## Osgepl1, tRNA N6-adenosine threonylcarbamoyltransferase, mitochondrial in Rattus norvegicus [Q4V7F3]

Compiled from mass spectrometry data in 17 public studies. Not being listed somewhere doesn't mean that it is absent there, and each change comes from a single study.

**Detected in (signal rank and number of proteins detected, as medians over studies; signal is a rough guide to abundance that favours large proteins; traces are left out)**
heart  no. 2400 of 5300 (4 studies, 1300 to 4100)
left ventricle  no. 2500 of 5400 (1 study)
right ventricle  no. 2600 of 5300 (1 study)
spinal cord  no. 2900 of 6000 (2 studies, 2400 to 3300)
right atrium  no. 2900 of 5700 (1 study)
heart left ventricle  no. 2500 of 3900 (1 study)
atrial cardiomyocytes  no. 2700 of 4400 (1 study)
left atrium  no. 3100 of 5600 (1 study)
hippocampus  no. 4000 of 8900 (2 studies, 3100 to 5000)
kidney tubules  no. 3900 of 5900 (1 study)
cardiomyocytes  no. 3800 of 5500 (1 study)
primitive heart tube  no. 4700 of 7100 (1 study)
kidney  no. 4900 of 7600 (2 studies, 4400 to 5400)
INS-1E cells  no. 6400 of 10000 (1 study)

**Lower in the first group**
Tbx18 transduction vs GFP transduction — neonatal rat ventricular myocytes in culture — 1.3x (n=5)

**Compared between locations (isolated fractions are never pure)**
membrane fraction vs total lysate — Rattus norvegicus INS-1E cells — 1.7x higher (n=3)